== ligA – DNA ligase in Pseudomonas aeruginosa ==

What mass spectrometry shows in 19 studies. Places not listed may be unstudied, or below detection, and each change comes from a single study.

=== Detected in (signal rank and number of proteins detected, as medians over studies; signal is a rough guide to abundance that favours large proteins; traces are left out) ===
cultured cells (Pseudomonas aeruginosa with Pseudomonas phage WCHPA-P1)	#360 of 3400 (1 study)
cultured cells (Pseudomonas aeruginosa with Pseudomonas phage phiKZ)	#540 of 3000 (2 studies, 400 to 690)
cultured cells	#630 of 2800 (17 studies, middle half 500 to 1100)
intracellular in epithelial cells (Pseudomonas aeruginosa with Homo sapiens)	#2400 of 4200 (1 study)